Title: LRP1 (Exosome complex protein LRP1), Saccharomyces cerevisiae

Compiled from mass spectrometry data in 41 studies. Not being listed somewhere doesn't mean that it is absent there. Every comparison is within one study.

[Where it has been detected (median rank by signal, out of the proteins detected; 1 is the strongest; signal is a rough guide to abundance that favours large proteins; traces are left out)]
cultured cells | #1600 of 3600 (40 studies, middle half 1400 to 2000)

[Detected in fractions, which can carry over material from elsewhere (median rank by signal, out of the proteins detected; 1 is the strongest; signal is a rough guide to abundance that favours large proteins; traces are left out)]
cultured cells, 78,000 g pellet | #640 of 2800 (1 study)

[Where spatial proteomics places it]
nucleus | yeast cells

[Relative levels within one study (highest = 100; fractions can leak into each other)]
fractions of cultured cells: 78,000 g pellet 100, 24,000 g pellet 41, cytosol 34, 1,000 g pellet 31, down to 6,000 g pellet 20

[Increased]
Saccharomyces cerevisiae cells | 30 min recovery vs YPE growth, wild type | 1.5-fold (n=3)
Saccharomyces cerevisiae cells | 2 h recovery vs YPE growth, wild type | 1.8-fold (n=3)

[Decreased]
wild-type Saccharomyces cerevisiae cells grown in SCD medium | tunicamycin (4 h) vs untreated | 2-fold (n=4)
wild-type Saccharomyces cerevisiae cells grown in SCD medium | tunicamycin (4 h) vs untreated, in rpn4 deletion cells | 1.7-fold (n=4)
chromatin fraction of alpha-factor G1-arrested Saccharomyces cerevisiae cells | Zeocin vs untreated, in wild-type cells | 1.3-fold (n=3)
Saccharomyces cerevisiae cells | 42 °C for 60 min vs 25 °C, Hsf1-depleted Msn2/4-deleted cells | 2-fold (n=3)
Saccharomyces cerevisiae cells | 37 °C for 60 min vs 25 °C, Hsf1-depleted Msn2/4-deleted cells | 2-fold (n=3)
Saccharomyces cerevisiae BY4741 rrp6 deletion cells vs Saccharomyces cerevisiae BY4741 wild-type cells | rrp6 deletion vs wild type, both naive | 2.6-fold (n=4)
whole-cell homogenate of Saccharomyces cerevisiae (strain SSY122) cells grown in SCD medium | 2 ug/ml tunicamycin (3 h) vs untreated | 1.7-fold (n=3)
whole cells of Saccharomyces cerevisiae strain BY4741 | oleate vs glucose as carbon source | 1.6-fold (n=4)